**SPAC15E1.05c (Probable ethanolamine-phosphate cytidylyltransferase) in Schizosaccharomyces pombe [Q9UTI6]**

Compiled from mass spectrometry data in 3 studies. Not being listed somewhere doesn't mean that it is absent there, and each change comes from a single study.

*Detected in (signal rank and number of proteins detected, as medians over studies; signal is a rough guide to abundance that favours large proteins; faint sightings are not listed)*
- cultured cells  no. 1500 of 3000 (2 studies, 1500 to 1600)

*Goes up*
- phosphate-free medium for 8 h vs before starvation — Schizosaccharomyces pombe whole-cell lysates — 1.6×
- phosphate-free medium for 12 h vs before starvation — Schizosaccharomyces pombe whole-cell lysates — 1.7×